== Spermatogenesis-associated protein 20 (SPATA20), Homo sapiens (entries 1 to 187 of 375) ==

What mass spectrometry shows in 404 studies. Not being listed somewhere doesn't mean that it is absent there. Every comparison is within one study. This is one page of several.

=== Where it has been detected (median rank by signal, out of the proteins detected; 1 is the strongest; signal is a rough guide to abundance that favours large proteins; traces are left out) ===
T-REx-293 cells — rank 1400 of 8900 (1 study)
proximal tubular epithelial cells — rank 1200 of 6400 (1 study)
skeletal muscle fibers — rank 630 of 1800 (3 studies, 340 to 860)
retinal pigment epithelium — rank 1300 of 7100 (1 study)
sperm — rank 980 of 4000 (7 studies, 720 to 1400)
KM12C cells — rank 1300 of 6800 (1 study)
heart left ventricle — rank 1100 of 4300 (4 studies, 780 to 1300)
right atrium — rank 1200 of 5200 (2 studies, 1100 to 1300)
Purkinje cells — rank 980 of 3400 (1 study)
prefrontal cortex — rank 1600 of 8500 (1 study)
left ventricle — rank 1200 of 5000 (5 studies, 330 to 1800)
blastocyst — rank 1400 of 5800 (1 study)
TT cells — rank 1600 of 8100 (1 study)
kidney cortex — rank 1500 of 6200 (1 study)
skin tumor — rank 1600 of 6500 (1 study)
UPMM2 cells — rank 1100 of 3000 (1 study)
testis — rank 1500 of 5700 (1 study)
kidney tubules — rank 1400 of 5000 (1 study)
D283 Med cells — rank 2000 of 9600 (1 study)
BT-474 cells — rank 1500 of 5800 (4 studies, 420 to 3400)
left atrium — rank 1500 of 5300 (1 study)
valve interstitial cells — rank 1800 of 7600 (1 study)
MCF7 and T47D cells — rank 1800 of 7400 (1 study)
left ventricle myocardium — rank 1100 of 2700 (2 studies, 820 to 1400)
prostate tumor orthograft (Homo sapiens with Mus musculus) — rank 1200 of 3000 (1 study)
thyroid — rank 1000 of 2200 (1 study)
NCI-H929 cells — rank 2100 of 8500 (1 study)
mesangial cells — rank 1900 of 6800 (1 study)
UPMM3 cells — rank 1300 of 3200 (1 study)
iPSC-derived astrocytes — rank 1900 of 6800 (4 studies, 720 to 4000)
PEO1 cells — rank 1800 of 6300 (1 study)
white matter — rank 1900 of 6900 (1 study)
LNCaP AI cells — rank 1900 of 6700 (1 study)
kidney tubulointerstitium — rank 1900 of 6800 (1 study)
SW1710 cells — rank 1200 of 2500 (1 study)
occipital artery — rank 1500 of 4200 (1 study)
heart — rank 1500 of 3500 (4 studies, 1200 to 1900)
Caco-2 cells — rank 1800 of 5200 (5 studies, 590 to 3300)
KM12SM cells — rank 2100 of 6700 (1 study)
right atrial appendage — rank 1600 of 3900 (1 study)
kidney tubular epithelial cells — rank 2500 of 9200 (1 study)
myocardium — rank 1400 of 2800 (1 study)
olfactory neuroepithelial cells — rank 1400 of 2900 (1 study)
metastatic pancreatic ductal adenocarcinoma tumor — rank 2200 of 7000 (1 study)
synovial membrane — rank 2200 of 7000 (1 study)
VCaP cells — rank 2100 of 6300 (2 studies, 1500 to 2800)
right ventricle myocardium — rank 1400 of 2600 (1 study)
VL-17A cells — rank 2100 of 6100 (1 study)
cancer cell lines — rank 2200 of 6600 (1 study)
left atrial appendage — rank 1300 of 2200 (1 study)
Caco-2 cells (Homo sapiens with Severe acute respiratory syndrome coronavirus 2) — rank 2000 of 5200 (3 studies, 1900 to 3300)
substantia nigra — rank 2000 of 5000 (2 studies, 1800 to 2100)
interventricular septum — rank 2000 of 5400 (1 study)
A549 cells (Homo sapiens with Simian adenovirus Y25 with Severe acute respiratory syndrome coronavirus 2) — rank 2200 of 6400 (1 study)
HCCLM3 cells — rank 2100 of 5800 (1 study)
iris — rank 1500 of 2800 (1 study)
pericytes — rank 2300 of 6500 (1 study)
MDA-MB-231-LM2 cells — rank 2100 of 5600 (1 study)
A-498 cells — rank 2500 of 7400 (1 study)
bone marrow plasma cells — rank 2200 of 5900 (1 study)
temporal artery — rank 1900 of 4200 (1 study)
temporal cortex — rank 2100 of 4800 (2 studies, 1400 to 2900)
HepAD38 cells — rank 2000 of 4400 (1 study)
liver spheroids — rank 2400 of 5900 (1 study)
LNCaP cells — rank 2400 of 6000 (7 studies, 1500 to 3600)
frontal cortex — rank 2400 of 5500 (2 studies, 2300 to 2400)
colon — rank 2400 of 5600 (2 studies, 53 to 4700)
prostate cancer cells — rank 3100 of 9600 (1 study)
cancer-associated fibroblasts — rank 2600 of 6700 (2 studies, 2500 to 2800)
iPSC-derived microglia — rank 2700 of 6700 (2 studies, 2400 to 2900)
astrocytes (Homo sapiens with Human immunodeficiency virus 1 with Severe acute respiratory syndrome coronavirus 2) — rank 2400 of 5600 (1 study)
germinal vesicle oocytes — rank 2600 of 6000 (1 study)
pericytes (Homo sapiens with Human immunodeficiency virus 1 with Severe acute respiratory syndrome coronavirus 2) — rank 2700 of 6500 (1 study)
adrenal gland — rank 2600 of 6300 (3 studies, 2300 to 2800)
hepatocyte spheroids — rank 1900 of 3100 (2 studies, 1800 to 1900)
PANC-1 cells — rank 3100 of 8600 (1 study)
astrocytes (Homo sapiens with Severe acute respiratory syndrome coronavirus 2) — rank 2500 of 5600 (1 study)
U2OS cells — rank 2700 of 6700 (11 studies, middle half 2400 to 3200)
cerebellum — rank 2100 of 3800 (1 study)
T47D cells — rank 2500 of 5600 (3 studies, 2000 to 4000)
placenta barrier model — rank 2800 of 7000 (1 study)
cerebral cortex — rank 2500 of 5500 (4 studies, 2000 to 2700)
iPSC-derived retinal pigment epithelium — rank 2900 of 7600 (1 study)
cervical squamous cell carcinoma cells — rank 2700 of 6300 (1 study)
N/TERT-1 keratinocytes — rank 2900 of 6900 (1 study)
astrocytes — rank 2400 of 4800 (2 studies, 2300 to 2600)
entorhinal cortex — rank 2500 of 4800 (1 study)
soleus muscle — rank 2100 of 3600 (1 study)
medulloblastoma — rank 3200 of 8200 (1 study)
medulla oblongata — rank 1900 of 2900 (1 study)
SW480 cells — rank 3000 of 6900 (3 studies, 2600 to 5500)
pericytes (Homo sapiens with Severe acute respiratory syndrome coronavirus 2) — rank 2900 of 6500 (1 study)
medulloblastoma tumor — rank 3300 of 8300 (1 study)
mammary xenograft tumor (Homo sapiens with Mus musculus) — rank 3300 of 8100 (1 study)
perirhinal cortex — rank 2500 of 4900 (1 study)
LX-2 cells — rank 3100 of 7300 (2 studies, 2600 to 3600)
2-cell embryo — rank 2900 of 6100 (1 study)
kidney — rank 2500 of 4500 (3 studies, 1200 to 2500)
LS1034 cells — rank 3300 of 7900 (1 study)
SK-BR-3 cells — rank 2800 of 5600 (1 study)
hepatocytes — rank 2500 of 4500 (5 studies, 1400 to 3000)
pancreatic islets — rank 2800 of 5800 (2 studies, 2300 to 3400)
A549 cells (Homo sapiens with Influenza A virus) — rank 3500 of 8800 (2 studies, 2800 to 4300)
MCF7 cells — rank 3100 of 6900 (13 studies, middle half 2800 to 3500)
sensorimotor cortex — rank 2100 of 3200 (1 study)
pancreas — rank 3000 of 6200 (3 studies, 1800 to 3800)
exocrine pancreas — rank 3100 of 6700 (1 study)
iPSC-derived endothelial cells — rank 3100 of 6700 (1 study)
HepG2 cells — rank 3200 of 7000 (16 studies, middle half 2300 to 3400)
dentate gyrus — rank 2700 of 4900 (1 study)
pancreatic neuroendocrine neoplasm — rank 3200 of 7000 (1 study)
choroid plexus organoids — rank 3000 of 6300 (1 study)
A549 cells — rank 3300 of 7200 (17 studies, middle half 2900 to 4000)
CA1 region of hippocampus — rank 2800 of 5300 (1 study)
osteoblasts — rank 3200 of 7100 (1 study)
brain — rank 2700 of 4900 (4 studies, 1100 to 2900)
exocrine pancreas parenchyma — rank 3000 of 5900 (1 study)
liver — rank 2800 of 5000 (12 studies, middle half 2400 to 3200)
middle temporal gyrus — rank 2200 of 3200 (1 study)
SK-MEL-28 cells — rank 4100 of 11000 (1 study)
AML cells — rank 3200 of 6300 (2 studies, 2300 to 4000)
ARPE-19 cells — rank 3600 of 8300 (1 study)
DLD-1 cells — rank 3800 of 8900 (3 studies, 2900 to 5400)
premotor cortex — rank 2400 of 3700 (1 study)
hippocampus — rank 2800 of 4800 (3 studies, 2600 to 3000)
esophagus — rank 3100 of 6000 (1 study)
tumor — rank 3200 of 6200 (1 study)
Calu-3 cells — rank 3500 of 7400 (1 study)
PC-3 cells — rank 3500 of 7200 (6 studies, 2600 to 4200)
midbrain organoids — rank 3300 of 6300 (1 study)
cerebral organoids — rank 3400 of 6900 (2 studies, 3000 to 3900)
22Rv1 cells — rank 3300 of 6300 (4 studies, 2600 to 3800)
ovarian carcinoma — rank 2800 of 4400 (1 study)
Huh7 cells — rank 3900 of 9000 (4 studies, 3000 to 5700)
ovarian clear cell carcinoma cells — rank 3300 of 6100 (1 study)
JHOC-5 cells — rank 3400 of 6900 (2 studies, 3300 to 3600)
pancreatic cancer cells — rank 3500 of 7000 (2 studies, 3000 to 4000)
Hs 578T cells — rank 3200 of 5800 (1 study)
glioblastoma cells — rank 3600 of 7200 (3 studies, 3500 to 5700)
A549-ACE2 cells — rank 3300 of 6300 (1 study)
iPSC-derived cortical neurons — rank 2900 of 4600 (1 study)
Calu-3 cells (Homo sapiens with Severe acute respiratory syndrome coronavirus 2) — rank 3600 of 7400 (1 study)
cardiac organoids — rank 3000 of 5100 (2 studies, 1700 to 4300)
MRC-5 cells — rank 3300 of 5900 (1 study)
MDA-MB-231 cells — rank 3800 of 7700 (7 studies, 2500 to 5700)
breast tumor — rank 3200 of 5700 (2 studies, 3100 to 3400)
ovarian tumor — rank 3700 of 7300 (3 studies, 2300 to 5200)
skeletal muscle — rank 2800 of 4200 (3 studies, 1600 to 2900)
A549 cells (Homo sapiens with Severe acute respiratory syndrome coronavirus 2) — rank 3400 of 6000 (2 studies, 3000 to 3700)
hepatic stellate cells — rank 3500 of 6400 (1 study)
A549-ACE2 cells (Homo sapiens with Severe acute respiratory syndrome coronavirus 2) — rank 3500 of 6300 (1 study)
SW1463 cells — rank 4100 of 8600 (1 study)
BT-20 cells — rank 4000 of 8100 (1 study)
peripheral blood leukemia cells — rank 3400 of 5800 (1 study)
lung — rank 4400 of 9800 (2 studies, 2800 to 6000)
NCI-H2030 cells — rank 3400 of 5600 (2 studies)
SW620 cells — rank 3900 of 7300 (2 studies, 2200 to 5500)
OV81.2 cells — rank 3800 of 7200 (1 study)
OV231 cells — rank 3800 of 7200 (1 study)
low-grade serous ovarian carcinoma cell lines — rank 3400 of 5500 (1 study)
mobilized peripheral blood CD34+ cells — rank 4100 of 8300 (1 study)
LM2 cells — rank 3800 of 7100 (1 study)
BT-549 cells — rank 3500 of 5900 (2 studies, 2400 to 4600)
Burkitt lymphoma tumor — rank 3200 of 4900 (1 study)
transplanted colon organoids — rank 3200 of 4700 (1 study)
MRC-5 cells (Homo sapiens with Simian adenovirus Y25 with Severe acute respiratory syndrome coronavirus 2) — rank 3600 of 5900 (1 study)
synovial fibroblasts — rank 3600 of 6000 (1 study)
anterior lens capsule — rank 3400 of 5500 (1 study)
breast — rank 3800 of 6600 (2 studies, 3700 to 3800)
lung endothelial cells — rank 4300 of 8500 (1 study)
thoracic aorta — rank 3800 of 6800 (1 study)
induced hepatocytes — rank 3600 of 5900 (1 study)
OVCAR-8 cells — rank 3800 of 6600 (1 study)
hippocampal graft (Homo sapiens with Mus musculus) — rank 4100 of 7600 (1 study)
colon goblet cells — rank 3800 of 6800 (1 study)
iPSC-derived midbrain dopaminergic neurons — rank 3900 of 6800 (2 studies, 3000 to 4700)
renal proximal tubular epithelial cells — rank 4100 of 7500 (1 study)
endothelial colony forming cells — rank 4300 of 8300 (1 study)
craniopharyngioma — rank 3400 of 5300 (1 study)
SU.86.86 cells — rank 4200 of 7900 (1 study)
CD34+ hematopoietic stem/progenitor cells — rank 4000 of 7000 (1 study)
MIA PaCa-2 cells — rank 3900 of 6500 (4 studies, 2800 to 4300)
RKO cells — rank 4100 of 7100 (2 studies, 3800 to 4400)
KURAMOCHI cells — rank 3500 of 5100 (1 study)
colorectal tumor — rank 4400 of 8000 (2 studies, 3400 to 5400)
MCF10A cells — rank 4000 of 6500 (2 studies, 2900 to 5000)
HT-1080 cells — rank 4500 of 8500 (2 studies, 4000 to 5100)